# Caenorhabditis elegans acn-1 – Inactive angiotensin-converting enzyme-related protein [Q18581]

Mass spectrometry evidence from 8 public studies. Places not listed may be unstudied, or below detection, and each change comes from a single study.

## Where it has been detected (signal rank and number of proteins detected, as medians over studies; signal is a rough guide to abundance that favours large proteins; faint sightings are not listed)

- larva  rank 620 of 3300 (1 study)
- young adult  rank 940 of 4900 (1 study)
- whole organism  rank 1700 of 5200 (2 studies, 1500 to 1900)
- L4 larva  rank 1900 of 6000 (1 study)
- whole animal  rank 2500 of 6000 (1 study)

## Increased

- whole daf-2(e1370) mutant Caenorhabditis elegans larvae | L3 larvae (exiting dauer) vs dauer larvae | 290-fold (n=3)
- whole Caenorhabditis elegans worms | ufd-3 mutant vs wild type | 2-fold (n=3)
- whole adult Caenorhabditis elegans worms fed E. coli HT115 | adult day 12 vs adult day 2, both control RNAi | quantified only in control day 12 (n=5)

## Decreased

- 1-day-old adult Caenorhabditis elegans wild-type worms | cisplatin (300 ug/ml, 6 h) vs untreated | 5-fold (n=4)
- 1-day-old adult Caenorhabditis elegans sek-1 mutant worms | cisplatin (300 ug/ml, 6 h) vs untreated, in sek-1 mutants | 2.3-fold (n=4)